# Caenorhabditis elegans F10D7.3, Uncharacterized monothiol glutaredoxin F10D7.3

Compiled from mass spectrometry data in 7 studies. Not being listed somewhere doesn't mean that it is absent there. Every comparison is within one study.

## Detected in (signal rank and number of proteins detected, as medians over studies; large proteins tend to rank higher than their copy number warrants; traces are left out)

  L4 larva	rank 3300 of 6000 (1 study)
  young adult	rank 3200 of 5200 (2 studies, 3100 to 3300)
  whole animal	rank 3500 of 6000 (1 study)
  whole body	rank 3200 of 5000 (2 studies, 2800 to 3600)

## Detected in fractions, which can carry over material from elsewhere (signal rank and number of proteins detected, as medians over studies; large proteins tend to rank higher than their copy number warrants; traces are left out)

  L4 larva, mitochondria	rank 1700 of 5900 (1 study)

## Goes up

  single whole aged Caenorhabditis elegans worms | mobility class C vs mobility class A | 2.3-fold (n=10)
  single whole aged Caenorhabditis elegans worms | mobility class C vs mobility class B | 2.1-fold (n=10)
  whole adult C. elegans worms | daf-2(e1370) vs wild type, both at day 15 of adulthood | 2.2-fold (n=4)
  whole adult Caenorhabditis elegans worms fed E. coli HT115 | tif-1A RNAi vs control RNAi at adult day 12 | 2.2-fold (n=5)
  whole adult Caenorhabditis elegans worms fed E. coli HT115 | adult day 12 vs adult day 2, both control RNAi | 5.6-fold (n=5)

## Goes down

  1-day-old adult Caenorhabditis elegans wild-type worms | cisplatin (300 ug/ml, 6 h) vs untreated | 1.6-fold (n=4)
  1-day-old adult Caenorhabditis elegans sek-1 mutant worms | cisplatin (300 ug/ml, 6 h) vs untreated, in sek-1 mutants | 1.5-fold (n=4)